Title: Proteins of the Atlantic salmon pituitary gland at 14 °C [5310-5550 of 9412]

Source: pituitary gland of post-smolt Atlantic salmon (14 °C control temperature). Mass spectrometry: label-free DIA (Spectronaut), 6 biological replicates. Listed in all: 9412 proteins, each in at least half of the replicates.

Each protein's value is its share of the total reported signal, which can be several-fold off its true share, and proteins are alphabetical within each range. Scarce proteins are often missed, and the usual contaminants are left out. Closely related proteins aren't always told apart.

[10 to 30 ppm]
- 6PGL 6-phosphogluconolactonase
- actr5 Actin-related protein 5
- aga N(4)-(Beta-N-acetylglucosaminyl)-L-asparaginase
- AL1A2 Retinal dehydrogenase 2
- ASC Apoptosis-associated speck-like protein containing a CARD
- CC068 COX assembly mitochondrial protein
- chd1l Chromodomain-helicase-DNA-binding protein 1-like
- cq049 Potential DNA-binding protein C17orf49 homolog isoform X1
- CTL2B CTLA-2-beta
- DCNL1 DCN1-like protein
- DLRB2 Dynein light chain roadblock
- DOPD D-dopachrome decarboxylase
- EDF1 Endothelial differentiation-related factor 1 homolog
- eftud1 Elongation factor Tu GTP-binding domain-containing protein 1
- elac2 Zinc phosphodiesterase ELAC protein 2
- emb Embigin isoform X1
- eno4 Enolase 4
- exog Nuclease EXOG, mitochondrial
- FA50A FAM50A
- fam160b1 Protein FAM160B1
- gad2 Glutamate decarboxylase 2
- GLHA1 Glycoprotein hormones alpha chain
- golga5 Golgin subfamily A member 5
- gphb5 Glycoprotein hormone beta-5
- HS2ST Heparan sulfate 2-O-sulfotransferase 1
- HSD17B8 Estradiol 17-beta-dehydrogenase 8
- ica69 Islet cell autoantigen 1 isoform X2
- ITPA Inosine triphosphate pyrophosphatase
- lcn2 Neutrophil gelatinase-associated lipocalin isoform X1
- LOC100286553 Heterogeneous nuclear ribonucleoprotein Q isoform X1
- LOC100380641 HECT-type E3 ubiquitin transferase
- LOC100380732 GRB2-associated-binding protein 1 isoform X1
- LOC100380755 Astrotactin-1 isoform X1
- LOC100380759 threonine--tRNA ligase
- LOC100380868 RNA uridylyltransferase
- LOC106560827 Ran-binding protein 10-like isoform X1
- LOC106560849 Cholesteryl ester transfer protein
- LOC106560870 Cadherin-13-like isoform X1
- LOC106561219 Calumenin-B-like
- LOC106562103 RNA polymerase-associated protein CTR9 homolog
- LOC106562529 Tumor necrosis factor alpha-induced protein 8-like protein 3
- LOC106563155 GPN-loop GTPase 3
- LOC106563531 Protein TSSC4
- LOC106563679 Wiskott-Aldrich syndrome protein family member
- LOC106564425 GTP-binding protein 1-like
- LOC106564724 protein kinase C
- LOC106564822 Protein dpy-30 homolog isoform X1
- LOC106564869 non-specific serine/threonine protein kinase
- LOC106565330 protein-tyrosine-phosphatase
- LOC106565731 Serine/threonine-protein phosphatase 4 regulatory subunit 2-B-like isoform X1
- LOC106565814 6-phosphofructo-2-kinase/fructose-2, 6-bisphosphatase 4-like isoform X2
- LOC106566022 Synaptotagmin
- LOC106566065 Ubiquitin-like modifier-activating enzyme 1
- LOC106566248 Mimecan-like
- LOC106566301 Arginine-glutamic acid dipeptide repeats protein-like
- LOC106566444 Perforin-1-like
- LOC106566639 Glutamine-rich protein 1-like isoform X1
- LOC106566845 E3 ubiquitin-protein ligase TRIM33-like isoform X1
- LOC106567425 Tetratricopeptide repeat protein 1-like
- LOC106567449 Cytoplasmic polyadenylation element-binding protein 4-like isoform X1
- LOC106567515 PDZ and LIM domain protein 4-like
- LOC106567542 Vasodilator-stimulated phosphoprotein-like isoform X2
- LOC106568005 Nucleolar protein 16
- LOC106568224 Homeobox-containing protein 1-like isoform X1
- LOC106568437 E3 ubiquitin-protein ligase UHRF
- LOC106568496 O-acyltransferase like protein
- LOC106568870 5'-3' exoribonuclease 1
- LOC106569180 Oxysterol-binding protein
- LOC106569427 Protein arginine N-methyltransferase 5
- LOC106569907 Protein prune homolog isoform X1
- LOC106569924 Metastasis suppressor protein 1-like isoform X1
- LOC106570558 Stathmin
- LOC106571069 Regulator of G-protein signaling 6-like
- LOC106571124 non-specific serine/threonine protein kinase
- LOC106571209 Ectonucleotide pyrophosphatase/phosphodiesterase family member 3-like
- LOC106571262 5'-3' exoribonuclease
- LOC106572219 Coiled-coil domain-containing protein 22
- LOC106573983 TBC1 domain family member 23-like
- LOC106574232 Lymphocyte antigen 75-like
- LOC106575054 Serine/threonine-protein kinase 24-like
- LOC106575641 Histone deacetylase
- LOC106575866 Gamma-crystallin M2-like
- LOC106576154 Signal peptide, CUB and EGF-like domain-containing protein 1 isoform X1
- LOC106576215 CUGBP Elav-like family member 2 isoform X1
- LOC106576351 Golgin subfamily B member 1-like isoform X1
- LOC106576571 protein-tyrosine-phosphatase
- LOC106576966 calcium/calmodulin-dependent protein kinase
- LOC106577399 Hormone-sensitive lipase-like isoform X1
- LOC106577556 Eukaryotic translation initiation factor 5A
- LOC106577952 Astrocytic phosphoprotein PEA-15
- LOC106578640 X-ray repair cross-complementing protein 5-like
- LOC106579324 Vesicle-fusing ATPase
- LOC106579514 Phospholipid-transporting ATPase
- LOC106580017 Mitochondrial-processing peptidase subunit alpha-like
- LOC106580079 Ubiquitin-associated protein 2-like isoform X1
- LOC106580084 Vacuolar protein sorting-associated protein 13A-like isoform X1
- LOC106580138 Ras GTPase-activating protein 1-like isoform X1
- LOC106580166 G kinase-anchoring protein 1-like
- LOC106580204 Bromodomain-containing protein 3-like isoform X1
- LOC106580621 UPF0600 protein C5orf51 homolog
- LOC106581252 CUE domain-containing protein 1-like isoform X1
- LOC106581405 Arf-GAP with Rho-GAP domain, ANK repeat and PH domain-containing protein 1-like
- LOC106581904 NADH dehydrogenase [ubiquinone] flavoprotein 3, mitochondrial
- LOC106582368 Ras-related protein Rab-5B-like
- LOC106582734 IgLON family member 5-like isoform X2
- LOC106582898 Protein NDRG3-like isoform X1
- LOC106583355 Peroxisomal targeting signal 1 receptor-like isoform X1
- LOC106583361 ERC protein 2-like
- LOC106583505 Contactin-2-like
- LOC106583805 Mimecan-like
- LOC106583938 SAGA-associated factor 29 homolog isoform X1
- LOC106583945 Myc-associated zinc finger protein-like
- LOC106584394 Fibronectin type III and SPRY domain-containing protein 1 isoform X1
- LOC106584740 cAMP-regulated phosphoprotein 19-like
- LOC106584812 Protein groucho-2-like
- LOC106585260 Phosphofurin acidic cluster sorting protein 2-like isoform X1
- LOC106585435 peptidylprolyl isomerase
- LOC106586132 Phosphoinositide phospholipase C
- LOC106586632 Protein dopey-2-like isoform X1
- LOC106586704 Protein jagunal homolog 1-A-like isoform X1
- LOC106587652 Paired amphipathic helix protein Sin3a-like isoform X1
- LOC106587746 Inositol hexakisphosphate and diphosphoinositol-pentakisphosphate kinase
- LOC106587911 Solute carrier family 22 member 18-like
- LOC106588491 Prolyl endopeptidase
- LOC106589453 Lethal(2) giant larvae protein homolog 2-like
- LOC106589936 CDGSH iron-sulfur domain-containing protein 1-like isoform X1
- LOC106590181 Gamma-adducin-like isoform X1
- LOC106590274 Microtubule-associated protein
- LOC106590440 Mycophenolic acid acyl-glucuronide esterase, mitochondrial-like
- LOC106590504 Thyroid hormone receptor-associated protein 3-like
- LOC106591262 Uncharacterized protein isoform X1
- LOC106591899 Cytochrome P450 3A27-like
- LOC106593210 RNA demethylase ALKBH5
- LOC106593309 Collagen alpha-1(XVIII) chain-like
- LOC106594589 Metallophosphoesterase MPPED2-like
- LOC106594631 Exportin-T
- LOC106595184 Trichohyalin-like
- LOC106596215 DNA-directed RNA polymerase subunit
- LOC106597041 Mannan-binding lectin serine protease 2-like
- LOC106599247 3-dehydrosphinganine reductase
- LOC106599501 cAMP-responsive element modulator-like isoform X1
- LOC106600280 Matrix metalloproteinase-14-like
- LOC106600942 Alpha-actinin-1-like isoform X3
- LOC106601005 Cyclin-dependent kinase 12-like isoform X1
- LOC106601055 Integrator complex subunit 1-like
- LOC106601680 Nucleus accumbens-associated protein 1-like
- LOC106601709 Pyridoxal-dependent decarboxylase domain-containing protein 1-like isoform X1
- LOC106601977 mannosyl-glycoprotein endo-beta-N-acetylglucosaminidase
- LOC106602025 Epsin-3-like
- LOC106602204 Zinc finger protein 638-like isoform X1
- LOC106602960 Ras-related protein Rab-39B-like
- LOC106603510 Cytospin-B-like isoform X1
- LOC106603600 Misshapen-like kinase 1 isoform X1
- LOC106604472 Sidoreflexin
- LOC106604750 Ensconsin-like isoform X1
- LOC106604986 Plectin-like
- LOC106605326 Semaphorin-7A-like
- LOC106605561 Uncharacterized protein LOC106605561
- LOC106605787 Protein quaking-B-like isoform X1
- LOC106605818 Epsin-1-like
- LOC106606163 39S ribosomal protein L13, mitochondrial-like
- LOC106606200 COP9 signalosome complex subunit 1-like isoform X1
- LOC106606286 Brain-specific angiogenesis inhibitor 1-associated protein 2
- LOC106606512 Histone chaperone asf1b-B
- LOC106606575 Baculoviral IAP repeat-containing protein 6-like isoform X1
- LOC106606941 Protein SCO1 homolog, mitochondrial-like isoform X1
- LOC106606979 THO complex subunit 4-like
- LOC106607338 integrator complex subunit 1-like
- LOC106607831 EH domain-containing protein 3 isoform X1
- LOC106607865 Delta(14)-sterol reductase LBR
- LOC106608020 Cytochrome P450 2K1-like isoform X1
- LOC106608613 Protein transport protein Sec24D-like isoform X1
- LOC106609224 Non-muscle caldesmon-like isoform X1
- LOC106609279 Calcium/calmodulin-dependent protein kinase type 1D-like
- LOC106609438 RNA polymerase II-associated protein 3-like isoform X1
- LOC106609941 Pericentriolar material 1 protein-like isoform X1
- LOC106610178 Lipopolysaccharide-responsive and beige-like anchor protein
- LOC106610208 Methylmalonic aciduria type A homolog, mitochondrial-like
- LOC106610209 SWI/SNF-related matrix-associated actin-dependent regulator of chromatin subfamily A member 5-like
- LOC106610655 Calcipressin-2-like
- LOC106611269 Calmin-like isoform X1
- LOC106611536 Protein farnesyltransferase/geranylgeranyltransferase type-1 subunit alpha-like
- LOC106611843 Protocadherin alpha-C2-like
- LOC106612721 Biogenesis of lysosome-related organelles complex 1 subunit 3
- LOC106612901 Rab5 GDP/GTP exchange factor-like
- LOC106613038 Pre-rRNA-processing protein TSR1 homolog
- LOC106613097 Unconventional myosin-XVIIIa-like isoform X1
- LOC106613507 protein-tyrosine-phosphatase
- LOC106613590 diphthine methyl ester synthase
- LOC106613800 Transducin-like enhancer protein 4 isoform X1
- lyric LYRIC protein isoform X1
- mak16 Protein MAK16 homolog
- MAPK2 non-specific serine/threonine protein kinase
- mblac1 Metallo-beta-lactamase domain-containing protein 1
- med24 Mediator of RNA polymerase II transcription subunit 24
- micu1 Calcium uptake protein 1, mitochondrial isoform X1
- MK67I MKI67 FHA domain-interacting nucleolar phosphoprotein-like
- MT-ND4 NADH-ubiquinone oxidoreductase chain 4
- nedd8 Ubiquitin-like protein NEDD8
- NFU1 NFU1 iron-sulfur cluster scaffold homolog, mitochondrial
- ngly1 Peptide-N(4)-(N-acetyl-beta-glucosaminyl)asparagine amidase
- NHLC3 NHL repeat-containing protein 3
- nup54 Nucleoporin p54 isoform X1
- olfml3 Olfactomedin-like protein 3
- osbpl8 Oxysterol-binding protein
- ostf1 Osteoclast-stimulating factor 1 isoform X1
- P49946 Ferritin, heavy subunit
- pan3 PAN2-PAN3 deadenylation complex subunit PAN3
- pbx3 Pre-B-cell leukemia transcription factor 3 isoform X1
- pcmtd1 Protein-L-isoaspartate O-methyltransferase domain-containing protein 1
- PEA15 Astrocytic phosphoprotein PEA-15
- PHS2 4a-hydroxytetrahydrobiopterin dehydratase
- pkha1 Pleckstrin homology domain-containing family A member 1 isoform X1
- PSMB8a Proteasome subunit beta
- ptpn9 Tyrosine-protein phosphatase non-receptor type 9 isoform X1
- pum2 Pumilio homolog 2 isoform X1
- pycrl Pyrroline-5-carboxylate reductase
- PYRD Dihydroorotate dehydrogenase (quinone), mitochondrial
- RAB3B Ras-related protein Rab-3
- RHOB Rho-related GTP-binding protein RhoB
- rig-I RNA helicase
- RM39 39S ribosomal protein L39, mitochondrial-like
- RM43 39S ribosomal protein L43, mitochondrial
- rock2 non-specific serine/threonine protein kinase
- RT07 28S ribosomal protein S7, mitochondrial
- rtn4ip1 Reticulon-4-interacting protein 1, mitochondrial
- s10ag Protein S100-A16-like
- scyl2 SCY1-like protein 2 isoform X1
- spg20 Spartin isoform X1
- SPIT1 Kunitz-type protease inhibitor 1
- stx12 Syntaxin-12 isoform X2
- suds3 Sin3 histone deacetylase corepressor complex component SDS3 isoform X1
- TAF12 Transcription initiation factor TFIID subunit 12
- tbce Tubulin-specific chaperone E
- tex10 Testis-expressed sequence 10 protein
- TIM23 Mitochondrial import inner membrane translocase subunit TIM23
- TPC6B Trafficking protein particle complex subunit 6B
- TXND1 Thioredoxin domain-containing protein 1
- ube4b Ubiquitin conjugation factor E4 B isoform X1
- VAPB Vesicle-associated membrane protein-associated protein B-like isoform X2
- zdhhc17 Palmitoyltransferase